# probable NADH dehydrogenase (ndh1), Haloferax volcanii [HVO_1578]

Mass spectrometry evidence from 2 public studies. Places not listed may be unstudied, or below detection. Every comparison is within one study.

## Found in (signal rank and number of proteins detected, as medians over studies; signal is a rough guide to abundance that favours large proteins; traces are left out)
* cultured cells: #230 of 2200 (1 study)

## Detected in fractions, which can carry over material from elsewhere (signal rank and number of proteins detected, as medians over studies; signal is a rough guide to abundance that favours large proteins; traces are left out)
* cultured cells, membranes: #300 of 2200 (1 study)
* cultured cells, soluble fraction: #310 of 2200 (1 study)